calb1 Calbindin, Danio rerio

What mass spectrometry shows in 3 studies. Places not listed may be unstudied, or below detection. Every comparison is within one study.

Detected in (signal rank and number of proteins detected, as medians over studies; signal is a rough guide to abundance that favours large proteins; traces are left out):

- eye [no. 1800 of 2700 (1 study)]
- larva [no. 2800 of 6000 (1 study)]

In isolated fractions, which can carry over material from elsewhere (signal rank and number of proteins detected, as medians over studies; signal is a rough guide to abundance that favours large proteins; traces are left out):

- lens, cortex [no. 210 of 1600 (1 study)]
- lens, nucleus [no. 290 of 1500 (1 study)]